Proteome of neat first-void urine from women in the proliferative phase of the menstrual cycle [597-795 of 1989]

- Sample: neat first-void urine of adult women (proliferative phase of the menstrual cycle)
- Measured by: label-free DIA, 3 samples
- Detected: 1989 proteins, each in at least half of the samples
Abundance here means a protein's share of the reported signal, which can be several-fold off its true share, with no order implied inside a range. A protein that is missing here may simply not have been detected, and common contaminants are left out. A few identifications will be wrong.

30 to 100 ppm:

- ABCB1
- ABHD14B
- ACE2
- ADAMTSL4
- AGT
- AHNAK
- AKR1A1
- AKR1B1
- ALDH16A1
- ALDH1L1
- AMPH
- ANG
- ANTXR1
- ANXA4
- ANXA6
- ANXA7
- AOC1
- APOA2
- APOC3
- ASGR2
- ATP1B1
- ATP6AP2
- ATP6V1A
- B3GNT2
- B4GAT1
- BDH2
- BST1
- C1S
- C6
- C6orf120
- CA1
- CALCA
- CALM1/CALM2/CALM3
- CALR
- CBR1
- CD177
- CD320
- CDC42
- CDH6
- CFHR1
- CFHR2
- CFL1
- CGA
- CHMP2B
- CHMP4B
- CHODL
- CILP
- CKB
- CLEC5A
- CLEC7A
- CLIC3
- CLN5
- CLSTN1
- CLTC
- CMPK1
- CNFN
- COL11A2
- COL4A5
- COL6A2
- CPZ
- CRYL1
- DCHS1
- DMKN
- DNER
- DSG2
- DSP
- ELFN1
- ENPEP
- ENPP7
- EPHA1
- ESD
- F11
- FAM151A
- FCER2
- FCN2
- FGB
- FLRT2
- FREM2
- FZD8
- GALNT18
- GAS6
- GDF15
- GGACT
- GLG1
- GLRX
- GNA11
- GNB1
- GNG12
- GOT1
- GPC4
- GPI
- GSTM3
- GSTO1
- HGD
- HMCN2
- HSP90AB1
- HSP90B1
- IDH1
- IFNAR2
- IGF2
- IGFBP5
- IGHV2-70D
- IGHV3-64D
- IGHV4-28
- IGHV5-10-1
- IGKV1-17
- IGKV2-40/IGKV2D-40
- IGLV1-40
- IGLV7-46
- IL6R
- ITM2B
- JSRP1
- JUP
- KIF12
- KLK10
- KLK11
- KLK13
- LAMA5
- LRP1
- LRRN4
- LTBP1
- LTF
- LY6D
- LYPD3
- MAG
- MAN2B2
- MATN4
- MFAP4
- MINPP1
- MOCS2
- MRC1
- MTHFD1
- MXRA5
- MYL6
- NECTIN3
- NQO2
- OAF
- OGFOD3
- PAM
- PAPPA2
- PBLD
- PCOLCE2
- PDIA3
- PDZK1
- PEAR1
- PLAUR
- PLSCR1
- PLXDC1
- PLXDC2
- PPT2
- PRADC1
- PRDX6
- PSMA6
- PTPRS
- RAB10
- RAB11B
- RAB1A
- RAC1
- RALA
- RAN
- RAP1B
- RECK
- RNASE6
- RNF13
- RPL7A
- S100A16
- S100A2
- SCEL
- SDC4
- SDK1
- SERPINB13
- SERPINB6
- SERPINF1
- SERPINF2
- SLC12A3
- SLC44A2
- SMO
- SORL1
- SPARCL1
- SPINK7
- SPINT2
- SRI
- SUSD5
- TALDO1
- TFPI
- TIMP2
- TKFC
- TMPRSS2
- TOLLIP
- TPM3
- TSPAN1
- TUBA4A
- TXNDC17
- UPK1A
- VAT1
- VPS28
- WFDC12
- XYLT1
- YWHAG